== ATP synthase mitochondrial F1 complex assembly factor 2 (atpaf2) in Danio rerio ==

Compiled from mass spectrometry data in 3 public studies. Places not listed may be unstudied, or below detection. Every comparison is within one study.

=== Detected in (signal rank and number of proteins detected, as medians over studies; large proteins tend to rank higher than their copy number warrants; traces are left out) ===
• ventricle [no. 2400 of 5000 (1 study)]
• PAC2 cells [no. 3000 of 6400 (1 study)]
• larval trunk [no. 3600 of 5700 (1 study)]